# Glycosyl transferase family 1 protein (At4g01210) in Arabidopsis thaliana [F4JHZ4]

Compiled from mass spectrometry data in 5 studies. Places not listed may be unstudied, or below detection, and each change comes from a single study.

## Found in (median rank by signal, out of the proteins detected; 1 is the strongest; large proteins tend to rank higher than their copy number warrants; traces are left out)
- cultured cells	no. 2300 of 3500 (1 study)
- root	no. 4300 of 7300 (2 studies, 3300 to 5200)
- whole plant	no. 5400 of 10000 (1 study)

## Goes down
- imbibed (48 h) vs after-ripened seeds, monosomal fraction [seeds of Arabidopsis thaliana accession Cvi-0]: 5x (n=3)
- Cvi-0 vs Col-0, imbibed seeds, monosomal fraction [seeds of Arabidopsis thaliana accession Cvi-0 vs seeds of Arabidopsis thaliana accession Col-0]: 2.5x (n=3)
- Cvi-0 vs Col-0, imbibed seeds, polysomal fraction [seeds of Arabidopsis thaliana accession Cvi-0 vs seeds of Arabidopsis thaliana accession Col-0]: 5.7x (n=3)